== SSHG_00090 (Polyketide synthase), Streptomyces albus ==

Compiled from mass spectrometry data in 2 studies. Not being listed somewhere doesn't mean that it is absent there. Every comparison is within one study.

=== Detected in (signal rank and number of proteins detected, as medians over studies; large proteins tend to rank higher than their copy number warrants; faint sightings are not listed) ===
  cultured cells  rank 380 of 1800 (2 studies, 310 to 460)

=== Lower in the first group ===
  1 copy of CYP119 vs control strain without CYP119, in Streptomyces albus cultures grown in test tubes for 1 day: 2.1× (n=6)
  3 copies of CYP119 vs control strain without CYP119, in Streptomyces albus cultures grown in test tubes for 1 day: 1.5× (n=6)